**Protein mago nashi homolog 2 (Magohb), Mus musculus [Q9CQL1]**

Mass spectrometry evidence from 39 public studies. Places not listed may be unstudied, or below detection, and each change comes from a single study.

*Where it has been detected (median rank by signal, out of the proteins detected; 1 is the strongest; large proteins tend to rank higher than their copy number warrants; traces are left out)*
splenic red pulp macrophages	rank 670 of 6400 (1 study)
B16-F10 cells	rank 740 of 7400 (1 study)
kidney medullary cells	rank 730 of 4200 (1 study)
anterior presomitic mesoderm	rank 980 of 7500 (1 study)
somites	rank 1000 of 7500 (1 study)
peritoneal macrophages	rank 1000 of 6800 (1 study)
MH22a cells	rank 960 of 6300 (1 study)
neural progenitor cells	rank 410 of 1100 (1 study)
gastruloids	rank 840 of 4400 (1 study)
posterior presomitic mesoderm	rank 1200 of 7400 (1 study)
blood basophils	rank 880 of 3700 (1 study)
Th17 cells	rank 810 of 3100 (1 study)
embryo head	rank 1300 of 7400 (1 study)
dorsal root ganglion macrophages	rank 660 of 1900 (1 study)
CLU177 cells	rank 1100 of 4100 (1 study)
preMegE bone marrow progenitors	rank 1100 of 4200 (1 study)
preCFU-E bone marrow progenitors	rank 1100 of 4400 (1 study)
small intestine	rank 1400 of 6000 (2 studies, 730 to 2000)
bone marrow	rank 1400 of 6200 (1 study)
Pfa1 cells	rank 1200 of 4100 (1 study)
KPK cells	rank 1100 of 3700 (1 study)
large intestine	rank 1600 of 7300 (1 study)
bone marrow-derived macrophages	rank 1500 of 6100 (3 studies, 1200 to 2200)
muscle	rank 1100 of 3500 (1 study)
ML-1 cells	rank 1700 of 7000 (1 study)
granulosa cells	rank 1200 of 3200 (1 study)
kidney (Mus musculus with Mouse kidney parvovirus)	rank 1000 of 2100 (1 study)
thalamus	rank 2100 of 8800 (1 study)
B cells	rank 2000 of 7500 (1 study)
KP-1 cells	rank 1600 of 3600 (1 study)
sublingual gland	rank 1700 of 3900 (1 study)
stomach	rank 2300 of 7100 (1 study)
intestine	rank 1900 of 4500 (1 study)
mini-oocytes	rank 2300 of 6000 (1 study)
submandibular gland	rank 1800 of 3900 (1 study)
subcutaneous white adipose tissue	rank 2400 of 6100 (1 study)
cortical GFP-negative cells	rank 1900 of 3900 (2 studies, 780 to 3100)
gonadal adipose tissue	rank 2600 of 6400 (1 study)
liver-recruited macrophages	rank 2300 of 4600 (1 study)
hippocampal graft (Homo sapiens with Mus musculus)	rank 3400 of 7600 (1 study)
left ventricle	rank 2800 of 4800 (1 study)
right ventricle	rank 2800 of 4900 (1 study)
skeletal muscle	rank 2400 of 3600 (1 study)

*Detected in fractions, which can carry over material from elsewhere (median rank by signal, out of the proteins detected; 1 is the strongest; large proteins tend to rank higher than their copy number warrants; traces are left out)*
forebrain excitatory neurons, nucleus	rank 150 of 2100 (1 study)
embryonic stem cells, nucleus	rank 360 of 3100 (1 study)
retina outer nuclear layer, outer nuclear layer	rank 640 of 3200 (1 study)

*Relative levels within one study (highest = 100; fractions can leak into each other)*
bone marrow 100, large intestine 97, spleen 87, skeletal muscle 66, down to heart 44

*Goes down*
tirapazamine-resistant subline (kept in 5 µM tirapazamine) vs parental line, in mouse MH22a hepatoma cells: 1.4-fold (n=3)
Ube2h conditional knockout (Vav1-Cre) vs wild type, in sorted blood reticulocytes of mice: 1.3-fold (n=3)

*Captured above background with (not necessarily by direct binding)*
anti-Menin pull-down vs control IgG pull-down, in cerebral cortex of E18.5 mouse embryos: 17-fold (n=2)

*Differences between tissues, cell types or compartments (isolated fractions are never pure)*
outer nuclear layer vs photoreceptor segments, in control mice, in Mus musculus: 2.6-fold higher (n=6)

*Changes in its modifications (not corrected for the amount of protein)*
Y40 phosphotyrosine (Q9CQL1): Fgfr2 lacking exon 18 vs full-length Fgfr2, in mouse NMuMG mammary epithelial cells stably expressing the indicated construct: 3-fold lower (n=3)